**sseA (3-mercaptopyruvate sulfurtransferase), Escherichia coli [P31142]**

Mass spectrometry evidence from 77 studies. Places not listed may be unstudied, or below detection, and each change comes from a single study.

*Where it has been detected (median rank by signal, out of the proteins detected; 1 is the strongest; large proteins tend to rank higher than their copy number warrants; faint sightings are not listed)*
- cultured cells (Escherichia coli with Escherichia phage hildybeyeler) — no. 390 of 2400 (1 study)
- cultured cells (Escherichia coli with Eggerthella lenta) — no. 300 of 1300 (1 study)
- cultured cells (Escherichia coli with Piromyces finnis) — no. 440 of 1600 (1 study)
- adhered cells — no. 410 of 1000 (1 study)
- cultured cells — no. 530 of 1700 (65 studies, middle half 370 to 700)
- biofilm — no. 720 of 2100 (2 studies, 410 to 1000)
- cultured cells (Escherichia coli with Escherichia virus T7) — no. 1100 of 2700 (1 study)

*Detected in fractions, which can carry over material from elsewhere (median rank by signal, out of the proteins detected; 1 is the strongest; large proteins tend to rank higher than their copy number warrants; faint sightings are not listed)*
- cultured cells, outer membrane — no. 120 of 400 (1 study)
- cultured cells, 50S ribosomal subunits — no. 150 of 560 (1 study)
- cultured cells, insoluble fraction — no. 290 of 1100 (1 study)
- cultured cells, soluble fraction — no. 590 of 2100 (1 study)

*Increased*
- early stationary phase vs exponential phase [Escherichia coli K-12 DH5α cells grown in M9LB medium]: 2x (n=3)
- early stationary phase vs exponential phase [OOPS interphase (protein-RNA adducts) from UV-cross-linked Escherichia coli K-12 DH5α cells grown in M9LB medium]: 1.8x (n=3)
- Resc4 expression vs natural metC expression [soluble fraction of E. coli delta metC cells grown in minimal medium to stationary phase]: 1.7x (n=3)
- EPEC-1 infection (2 h) vs uninfected [human SNU-C5 colorectal cancer cells]: 11x (n=2)
- EPEC-2 infection (2 h) vs uninfected [human SNU-C5 colorectal cancer cells]: 9x (n=2)
- EPEC-1 TirAA infection (2 h) vs uninfected [human SNU-C5 colorectal cancer cells]: 13x (n=2)

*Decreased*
- periplasmic hGH production (DsbA signal peptide) vs empty vector [Escherichia coli W3110 Δrha cells carrying a rhamnose-inducible expression vector, grown in LB]: 3.4x (n=3)
- periplasmic hGH production (Hbp signal peptide) vs empty vector [Escherichia coli W3110 Δrha cells carrying a rhamnose-inducible expression vector, grown in LB]: 1.8x (n=3)
- periplasmic hGH production (OmpA signal peptide) vs empty vector [Escherichia coli W3110 Δrha cells carrying a rhamnose-inducible expression vector, grown in LB]: 3.2x (n=3)
- 90 min outgrowth vs stationary phase (0 min) [Escherichia coli K-12 cells growing in LB]: 3.1x (n=2)
- sdsR deletion vs wild type [Escherichia coli K-12 MG1655 cells grown in Gutnick minimal medium and nitrogen-starved for 24 h]: 1.8x (n=3)
- hfq deletion vs wild type [Escherichia coli K-12 MG1655 cells grown in Gutnick minimal medium and nitrogen-starved for 24 h]: 2.1x (n=3)
- nitroxoline-resistant mutant M10 vs wild type [Escherichia coli ATCC 25922 grown to early stationary phase in Mueller-Hinton broth]: 2.9x (n=4)
- corramycin (0.125x MIC) vs DMSO [Escherichia coli ATCC 25922 cells grown in LB to early stationary phase]: 2.5x (n=4)
- glucose plus casamino acids vs glucose only, strain LY177 [Escherichia coli cells grown in M9 minimal medium]: 1.7x (n=3)

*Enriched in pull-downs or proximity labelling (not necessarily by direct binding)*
- RpoC-3xFLAG pull-down vs no-FLAG control pull-down [anti-FLAG pull-downs from formaldehyde-crosslinked Escherichia coli MG1655 cultures]: 15x (n=3)
- DXPS-ABP 1 adduct pull-down vs biotin control [pull-downs from Escherichia coli MG1655 lysate with immobilized DXPS-ABP 1 adducts]: 2.5x (n=3, technical repeats)

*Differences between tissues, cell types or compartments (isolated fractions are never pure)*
- Tris/Triton X-100-soluble fraction vs Tris-soluble fraction [Escherichia coli K-12 MG1655 cells grown in LB to early stationary phase]: quantified only in Tris-soluble (n=3)